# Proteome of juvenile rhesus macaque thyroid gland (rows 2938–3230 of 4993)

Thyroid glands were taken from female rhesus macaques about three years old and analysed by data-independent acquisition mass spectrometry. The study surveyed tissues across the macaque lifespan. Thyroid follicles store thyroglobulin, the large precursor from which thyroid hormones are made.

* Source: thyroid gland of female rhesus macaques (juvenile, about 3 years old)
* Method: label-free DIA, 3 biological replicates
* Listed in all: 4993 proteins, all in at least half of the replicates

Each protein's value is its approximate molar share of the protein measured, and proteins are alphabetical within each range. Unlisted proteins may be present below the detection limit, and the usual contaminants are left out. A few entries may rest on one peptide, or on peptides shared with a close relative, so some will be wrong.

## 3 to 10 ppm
* A0A1D5Q0A6
* A0A1D5Q0H3
* A0A1D5Q2L2
* A0A1D5Q4D0
* A0A1D5Q4R3
* A0A1D5Q629
* A0A1D5Q7A9
* A0A1D5Q8E6
* A0A1D5Q8U3
* A0A1D5QAC7
* A0A1D5QAG2
* A0A1D5QAY6
* A0A1D5QB24
* A0A1D5QBR1
* A0A1D5QCE9
* A0A1D5QCF9
* A0A1D5QEX4
* A0A1D5QF89
* A0A1D5QFW4
* A0A1D5QLF3
* A0A1D5QLH9
* A0A1D5QPV5
* A0A1D5QQI5
* A0A1D5QSN9
* A0A1D5QTK4
* A0A1D5QUF7
* A0A1D5QWA3
* A0A1D5QX78
* A0A1D5R2U1
* A0A1D5R4T5
* A0A1D5R5B2
* A0A1D5R5V0
* A0A1D5R724
* A0A1D5R792
* A0A1D5R7G8
* A0A1D5RAZ0
* A0A1D5RB13
* A0A1D5RD80
* A0A1D5RFP2
* A0A1D5RGR6
* A0A1D5RHG2
* A0A1D5RHL0
* A0A1D5RIK2
* A0A1D5RJA3
* A5HBA4, Tryptase
* ABAT, 4-aminobutyrate aminotransferase
* ABCB8, Mitochondrial potassium channel ATP-binding subunit
* ABCD3, ATP-binding cassette sub-family D member 3
* ABCG2, Broad substrate specificity ATP-binding cassette transporter ABCG2
* ABR, Active breakpoint cluster region-related protein
* ACAP2, Arf-GAP with coiled-coil, ANK repeat and PH domain-containing protein
* ACP6, Lysophosphatidic acid phosphatase type 6
* ADA, Adenosine deaminase
* ALDH16A1, Aldehyde dehydrogenase family 16 member A1
* ALG3, Dol-P-Man:Man(5)GlcNAc(2)-PP-Dol alpha-1,3-mannosyltransferase
* ALG6, Alpha-1,3-glucosyltransferase
* ALOX5AP, Arachidonate 5-lipoxygenase-activating protein
* AMFR, Autocrine motility factor receptor
* ANK1, Ankyrin-1
* AP1M2, AP-1 complex subunit mu-2
* ARFGAP2, ADP-ribosylation factor GTPase-activating protein 2
* ARMC8, Armadillo repeat-containing protein 8
* ARMCX1, Armadillo repeat containing X-linked 1
* ARRB1, Beta-arrestin-1
* ASAP2, ArfGAP with SH3 domain, ankyrin repeat and PH domain 2
* ASMTL, N-acetylserotonin O-methyltransferase-like protein isoform 1
* ASRGL1, Isoaspartyl peptidase/L-asparaginase
* ATAD1, Outer mitochondrial transmembrane helix translocase
* AXL, Tyrosine-protein kinase receptor UFO
* B3GLCT, Beta-1,3-glucosyltransferase
* BABAM2, BRISC and BRCA1-A complex member 2
* BRMS1L, BRMS1 like transcriptional repressor
* BTF3L4, Transcription factor BTF3
* C12orf23, Transmembrane protein 263
* C1H1orf198, Chromosome 1 C1orf198 homolog
* C1QC, Complement C1q C chain
* CA5B, Carbonic anhydrase
* CAMK2D, calcium/calmodulin-dependent protein kinase
* CDC42EP4, CDC42 effector protein 4
* CDH16, Cadherin-16
* CDH5, Cadherin 5
* CDV3, Protein CDV3 homolog isoform b
* CENPV, Centromere protein V
* CFD, Complement factor D
* CFHR2, Complement factor H related 5
* CGN, Cingulin
* CHTOP, Chromatin target of PRMT1
* CMC2, COX assembly mitochondrial protein
* CNOT10, CCR4-NOT transcription complex subunit 10
* CNPY4, Canopy FGF signaling regulator 4
* COBLL1, Cordon-bleu WH2 repeat protein like 1
* COL5A1, Collagen type V alpha 1 chain
* COMMD6, COMM domain-containing protein 6
* COPS5, COP9 signalosome complex subunit 5
* CORO7, Coronin
* COX19, Cytochrome c oxidase assembly protein COX19
* CRBN, Protein cereblon
* CRELD1, protein disulfide-isomerase
* CSDE1, Cold shock domain-containing protein E1
* CTSO, Cathepsin O
* D2HGDH, D-2-hydroxyglutarate dehydrogenase, mitochondrial
* DBN1, Drebrin
* DERA, Deoxyribose-phosphate aldolase
* DNAJB2, DnaJ heat shock protein family (Hsp40) member B2
* DNAJC11, DnaJ heat shock protein family (Hsp40) member C11
* EGK_00754, Epidermal growth factor receptor substrate 15
* EGK_01687, 40S ribosomal protein S25
* EGK_02132, Translin-associated protein X
* EGK_03208, Ethanolamine kinase
* EGK_04242, Serine/threonine-protein kinase TAO3
* EGK_04344, Acetoacetyl-CoA synthetase
* EGK_06490, Lymphatic vessel endothelial hyaluronic acid receptor 1
* EGK_06622, E3 ubiquitin-protein ligase TRIM21
* EGK_07189, Protein transport protein sec16
* EGK_09255, FRAS1-related extracellular matrix protein 2
* EGK_10595, ADF-H domain-containing protein
* EGK_11226, Oxygen-dependent coproporphyrinogen-III oxidase, mitochondrial
* EGK_12173, Dynein light intermediate chain
* EGK_12180, Sushi domain containing 5
* EGK_12517, Serine/threonine-protein phosphatase CPPED1
* EGK_13027, Synaptic vesicle membrane protein VAT-1-like protein-like protein
* EGK_13191, 1-acyl-sn-glycerol-3-phosphate acyltransferase gamma
* EGK_16655, DNA repair protein XRCC4
* EGK_18277, Nesprin-2
* EGK_18301, Protein PALS1
* EIF2D, Eukaryotic translation initiation factor 2D
* EMC3, ER membrane protein complex subunit 3
* EMC4, ER membrane protein complex subunit 4
* EMC7, Endoplasmic reticulum membrane protein complex subunit 7
* EPN1, Epsin 1
* ERO1A, ERO1-like protein alpha
* EXOSC6, Exosome complex component MTR3
* F12, Coagulation factor XII
* F1D885, Anti-quaternary epitope monoclonal antibody heavy chain
* F6R5H2
* F6R8Q0
* F6S139
* F6T624
* F6V343
* F6VB85
* F6XAG6
* F7ADC4
* F7ALB7
* F7D7T3
* F7FL20
* F7GVL8
* F7H0J5
* F7H4L0
* F7HET5
* F7HHI6
* F7HI13
* F7HMJ1
* FHIT, Bis(5'-adenosyl)-triphosphatase
* FTO, Alpha-ketoglutarate-dependent dioxygenase FTO
* G3BP1, Ras GTPase-activating protein-binding protein 1
* GALNT10, Polypeptide N-acetylgalactosaminyltransferase
* GATM, Glycine amidinotransferase
* GBP6, Guanylate binding protein family member 6
* GGA3, Golgi associated, gamma adaptin ear containing, ARF binding protein 3
* GGACT, Gamma-glutamylaminecyclotransferase
* GHITM, Growth hormone-inducible transmembrane protein
* GOLT1B, Golgi transport 1B
* H1FX, Histone H1x
* HBG, Hemoglobin subunit gamma
* HDAC6, Protein deacetylase HDAC6
* HDHD3, Haloacid dehalogenase-like hydrolase domain-containing protein 3
* HMBS, Porphobilinogen deaminase
* I2CY82
* IDUA, Alpha-L-iduronidase
* IGFBP2, Insulin-like growth factor-binding protein 2
* IL1RN, Interleukin-1
* INPP5A, inositol-polyphosphate 5-phosphatase
* ISOC1, Isochorismatase domain-containing protein 1
* ITGB3, Integrin beta
* ITGB4, Integrin beta
* ITIH5, Inter-alpha-trypsin inhibitor heavy chain H5 isoform 1
* KANK3, KN motif and ankyrin repeat domains 3
* KDM1A, Lysine-specific histone demethylase
* LAMA5, Laminin subunit alpha-5
* LBR, Delta(14)-sterol reductase LBR
* LIFR, Leukemia inhibitory factor receptor
* LOC100430319, PZP alpha-2-macroglobulin like
* LOC114669852, Reticulocalbin-3
* LRRFIP1, LRR binding FLII interacting protein 1
* LRRFIP2, Leucine-rich repeat flightless-interacting protein 2
* LSS, Terpene cyclase/mutase family member
* Mamu-A1, A1 protein
* MAMU-DPA, MHC class II antigen
* MAP4K4, non-specific serine/threonine protein kinase
* MAP7D1, MAP7 domain-containing protein 1
* MAPKAPK2, non-specific serine/threonine protein kinase
* MARCHF5, E3 ubiquitin-protein ligase MARCHF5
* MCFD2, Multiple coagulation factor deficiency 2, ER cargo receptor complex subunit
* MCU, Calcium uniporter protein
* MEGF8, Multiple epidermal growth factor-like domains protein 8
* MFN1, Mitofusin 1
* MGAT2, Alpha-1,6-mannosyl-glycoprotein 2-beta-N-acetylglucosaminyltransferase
* MPP1, 55 kDa erythrocyte membrane protein
* MRPL14, Large ribosomal subunit protein uL14m
* MRPS18A, Large ribosomal subunit protein mL66
* MRPS27, Small ribosomal subunit protein mS27
* MRPS28, Mitochondrial ribosomal protein S28
* MTMR6, Myotubularin related protein 6
* MYCT1, MYC target 1
* NAAA, N-acylethanolamine-hydrolyzing acid amidase
* NCLN, Nicalin
* NEU1, Sialidase-1
* NFIB, Nuclear factor 1
* NFIX, Nuclear factor 1
* NFU1, NFU1 iron-sulfur cluster scaffold homolog, mitochondrial
* NFYB, Nuclear transcription factor Y subunit beta
* NRP1, Neuropilin
* NT5DC1, 5'-nucleotidase domain-containing protein 1
* NUDT2, Bis(5'-nucleosyl)-tetraphosphatase [asymmetrical]
* NUP205, Nucleoporin 205
* NXN, Nucleoredoxin
* ORMDL1, ORM1-like protein
* OSBP, Oxysterol-binding protein
* P82317, Neutrophil defensin 2
* PARVB, Parvin beta
* PATJ, InaD-like protein
* PCID2, PCI domain-containing protein 2
* PCOLCE, Procollagen C-endopeptidase enhancer 1
* PDE6D, Retinal rod rhodopsin-sensitive cGMP 3',5'-cyclic phosphodiesterase subunit delta
* PDLIM4, PDZ and LIM domain protein 4
* PHF2, Lysine-specific demethylase PHF2
* PI4KA, Phosphatidylinositol 4-kinase alpha
* PKLR, Pyruvate kinase
* PLXNB2, Plexin-B2
* PPOX, Protoporphyrinogen oxidase
* PRKRA, Protein activator of interferon induced protein kinase EIF2AK2
* PRPF40A, Pre-mRNA-processing factor 40 homolog A
* PSAT1, Phosphoserine aminotransferase
* PSMB8, Proteasome subunit beta
* PSMC4, 26S proteasome regulatory subunit 6B
* PXDC1, PX domain containing 1
* RAA1, Angiogenin
* RAB27B, small monomeric GTPase
* RANBP2, E3 SUMO-protein ligase RanBP2
* RAP2B, Ras-related protein Rap-2
* RAVER1, Ribonucleoprotein PTB-binding 1
* RBBP7, Histone-binding protein RBBP7 isoform 2
* RBM22, Pre-mRNA-splicing factor RBM22
* RHOT2, Mitochondrial Rho GTPase
* RNF123, E3 ubiquitin-protein ligase RNF123
* RNF13, E3 ubiquitin-protein ligase RNF13
* SAT2, Spermidine/spermine N1-acetyltransferase family member 2
* SCAF4, SR-related CTD associated factor 4
* SCAMP5, Secretory carrier-associated membrane protein
* SDR39U1, Short chain dehydrogenase/reductase family 39U member 1
* SF3B6, Splicing factor 3B subunit 6
* SKIC8, Superkiller complex protein 8
* SLC25A46, Mitochondrial outer membrane protein SLC25A46
* SLC66A3, Solute carrier family 66 member 3
* SLFN5, Schlafen family member 5
* SMAP1, Succinate dehydrogenase complex assembly factor 4
* SMARCB1, SWI/SNF-related matrix-associated actin-dependent regulator of chromatin subfamily B member 1
* SMARCC2, SWI/SNF related, matrix associated, actin dependent regulator of chromatin subfamily c member 2
* SMARCD1, SWI/SNF related, matrix associated, actin dependent regulator of chromatin, subfamily d, member 1
* SNAPIN, SNARE-associated protein Snapin
* SNX6, Sorting nexin
* SPRYD7, SPRY domain-containing protein 7
* SPTLC1, Serine palmitoyltransferase 1
* STX5, Syntaxin-5
* SYNGR1, Synaptogyrin 1
* SYNM, Synemin isoform A
* TCERG1, Transcription elongation regulator 1
* TENM3, Teneurin-3
* TES, Testin
* THNSL1, Threonine synthase-like 1
* TIMP3, Metalloproteinase inhibitor 3
* TMBIM1, Transmembrane BAX inhibitor motif containing 1
* TMEM143, Transmembrane protein 143
* TMUB1, Transmembrane and ubiquitin-like domain-containing protein 1
* TMX4, Thioredoxin related transmembrane protein 4
* TNPO3, Transportin-3
* TNS2, Tensin-2
* TP53I3, Quinone oxidoreductase PIG3 isoform 1
* TSPAN9, Tetraspanin-9
* TXN2, Thioredoxin, mitochondrial
* UAP1, UDP-N-acetylhexosamine pyrophosphorylase
* UBE3A, Ubiquitin-protein ligase E3A
* UBLCP1, Ubiquitin-like domain-containing CTD phosphatase 1
* UCHL5, ubiquitinyl hydrolase 1
* UNC119B, Protein unc-119 homolog B
* USP4, Ubiquitin carboxyl-terminal hydrolase
* VKORC1L1, vitamin-K-epoxide reductase (warfarin-sensitive)
* VPS26B, VPS26, retromer complex component B
* W8JFQ6, MHC class II antigen
* WDR5, WD repeat domain 5
* XRN2, 5'-3' exoribonuclease
* YIPF4, Protein YIPF
* YTHDC1, YTH domain-containing family protein